## Hordeum vulgare F2D3Q4, Predicted protein

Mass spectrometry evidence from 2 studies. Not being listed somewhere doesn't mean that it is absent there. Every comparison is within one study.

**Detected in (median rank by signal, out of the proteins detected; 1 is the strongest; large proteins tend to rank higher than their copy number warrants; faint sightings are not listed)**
• root [#310 of 1900 (1 study)]
• shoot [#340 of 1800 (1 study)]
• root tip [#760 of 3900 (1 study)]

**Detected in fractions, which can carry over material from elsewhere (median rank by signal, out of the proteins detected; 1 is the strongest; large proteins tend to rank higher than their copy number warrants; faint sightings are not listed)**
• root tip, chromosome-depleted fraction [#720 of 4200 (1 study)]
• root tip, chromosomes [#940 of 3400 (1 study)]